**gmps – GMP synthase [glutamine-hydrolyzing] in Danio rerio**

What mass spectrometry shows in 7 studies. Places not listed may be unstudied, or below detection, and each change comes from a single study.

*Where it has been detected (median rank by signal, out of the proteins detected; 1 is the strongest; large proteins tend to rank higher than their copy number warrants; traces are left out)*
* PAC2 cells: no. 140 of 6400 (1 study)
* liver: no. 1100 of 5200 (1 study)
* embryo: no. 820 of 2700 (2 studies, 570 to 1100)
* atrium: no. 1200 of 5300 (1 study)
* ventricle: no. 1600 of 5000 (1 study)
* larval trunk: no. 2000 of 5700 (1 study)
* sperm: no. 2200 of 4700 (1 study)